A0A8W4FHP1 (CD99 antigen), Sus scrofa

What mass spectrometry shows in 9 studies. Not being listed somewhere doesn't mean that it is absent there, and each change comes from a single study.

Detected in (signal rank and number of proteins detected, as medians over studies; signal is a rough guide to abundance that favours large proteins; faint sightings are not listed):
* pancreas	#1200 of 6000 (1 study)
* anterior pituitary cells	#1500 of 6400 (1 study)
* skeletal muscle	#1300 of 3000 (1 study)
* fermented sausage (Sus scrofa with Lactococcus lactis)	#1100 of 1900 (1 study)
* heart	#1300 of 2400 (1 study)
* lung	#2600 of 6100 (1 study)
* granulosa cells	#1900 of 3100 (1 study)
* caudate nucleus	#3000 of 5100 (1 study)

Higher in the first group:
* skeletal muscle (tibialis cranialis) of 3.5-month-old pigs; Duchenne muscular dystrophy model (DMD exon 52 deletion) vs wild type: 2.3-fold (n=3)

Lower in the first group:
* blood plasma of female Yorkshire pigs depleted of abundant proteins, 36 h into the experiment; abdominal sepsis with early APRV vs sham laparotomy: 2-fold (n=4)